**PA0117 (Probable short chain dehydrogenase) in Pseudomonas aeruginosa [Q9I715]**

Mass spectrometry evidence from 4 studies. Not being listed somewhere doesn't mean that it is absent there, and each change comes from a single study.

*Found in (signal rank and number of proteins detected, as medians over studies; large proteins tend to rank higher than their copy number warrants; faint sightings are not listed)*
- cultured cells (Pseudomonas aeruginosa with Pseudomonas phage WCHPA-P1)  rank 1700 of 3400 (1 study)
- cultured cells  rank 2100 of 3400 (2 studies, 1600 to 2500)

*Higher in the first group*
- Pseudomonas aeruginosa cultured in LB medium to early stationary phase; oxaborole-resistant mutant 5 vs wild type: 1.7x (n=4)
- Pseudomonas aeruginosa cultured in LB medium to early stationary phase; oxaborole-resistant mutant 7 vs wild type: 1.8x (n=4)
- Pseudomonas aeruginosa cultured in LB medium to early stationary phase; oxaborole-resistant mutant 10 vs wild type: 1.8x (n=4)
- Pseudomonas aeruginosa cultured in LB medium to early stationary phase; oxaborole-resistant mutant 11 vs wild type: 1.9x (n=4)

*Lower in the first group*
- Pseudomonas aeruginosa clinical isolate LESB58 grown in cation-adjusted Mueller-Hinton broth; carbenicillin (4 h) vs untreated 4 h control: 2.7x (n=4)